== CACNB3, Calcium voltage-gated channel auxiliary subunit beta 3 in Macaca fascicularis ==

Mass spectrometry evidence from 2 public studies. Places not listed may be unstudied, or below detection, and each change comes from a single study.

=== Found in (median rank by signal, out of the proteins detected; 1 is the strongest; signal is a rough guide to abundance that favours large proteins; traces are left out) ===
- cerebral cortex | #3200 of 5300 (1 study)
- spinal cord | #3500 of 5200 (1 study)

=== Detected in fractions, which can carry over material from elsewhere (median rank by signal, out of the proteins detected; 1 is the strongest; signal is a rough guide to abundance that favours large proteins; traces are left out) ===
- cerebral cortex, synaptosomes | #2300 of 7900 (1 study)